tyrB2 Tyrosine aminotransferase, Cupriavidus necator

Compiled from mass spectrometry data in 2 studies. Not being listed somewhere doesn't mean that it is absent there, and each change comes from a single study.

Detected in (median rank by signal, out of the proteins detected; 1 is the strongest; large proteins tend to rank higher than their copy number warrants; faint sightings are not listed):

cultured cells [#580 of 3100 (2 studies, 260 to 900)]

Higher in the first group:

Cupriavidus necator H16 cells from substrate-limited chemostats | dilution rate 0.25 per h vs 0.05 per h, both fructose-limited | 2.4× (n=4)

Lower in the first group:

Cupriavidus necator H16 strain 2071 autotrophic cultures | 5% CO2 vs 0.05% CO2 | 2.1× (n=3)